== LDBPK_131120 40S ribosomal protein S4, Leishmania donovani ==

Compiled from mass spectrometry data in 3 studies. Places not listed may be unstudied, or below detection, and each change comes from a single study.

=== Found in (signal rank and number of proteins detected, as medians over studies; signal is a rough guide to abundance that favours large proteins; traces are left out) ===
- cultured cells	no. 25 of 5600 (3 studies, 17 to 49)
- axenic amastigotes	no. 670 of 2500 (1 study)

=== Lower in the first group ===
- Leishmania donovani ornithine decarboxylase deletion (del-odc) promastigotes; 48 h putrescine starvation vs putrescine-supplemented 0 h: 1.7-fold (n=3)